## Oryza sativa Os02g0662100 Os02g0662100 protein

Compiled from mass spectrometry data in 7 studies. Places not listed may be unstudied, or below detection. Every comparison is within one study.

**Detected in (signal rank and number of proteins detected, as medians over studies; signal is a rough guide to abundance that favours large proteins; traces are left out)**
- seedling  #460 of 4200 (1 study)
- leaf  #570 of 6200 (5 studies, 150 to 6500)
- leaf (Oryza sativa with Schizotetranychus oryzae)  #230 of 510 (1 study)
- shoot  #1500 of 4300 (1 study)
- shoot (Oryza sativa with Rhizoctonia solani)  #1500 of 4300 (1 study)

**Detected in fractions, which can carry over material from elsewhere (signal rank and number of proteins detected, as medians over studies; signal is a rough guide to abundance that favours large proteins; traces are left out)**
- shoot, extracellular vesicles (Oryza sativa with Rhizoctonia solani)  #250 of 3300 (1 study)
- shoot, extracellular vesicles  #670 of 3900 (1 study)